Title: CHD2 (DNA helicase) in Gallus gallus

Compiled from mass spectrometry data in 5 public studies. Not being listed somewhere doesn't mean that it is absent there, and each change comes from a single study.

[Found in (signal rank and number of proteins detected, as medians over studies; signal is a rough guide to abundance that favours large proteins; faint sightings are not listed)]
brain: no. 2500 of 6300 (1 study)
chondrogenic micromass culture: no. 2500 of 5900 (1 study)
DT40 cells: no. 2900 of 6100 (1 study)
bursa of Fabricius (Gallus gallus with Reticuloendotheliosis virus): no. 3700 of 5600 (1 study)

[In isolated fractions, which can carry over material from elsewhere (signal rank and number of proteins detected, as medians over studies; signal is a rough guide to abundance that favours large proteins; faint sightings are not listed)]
DT40 cells, chromatin: no. 790 of 4200 (1 study)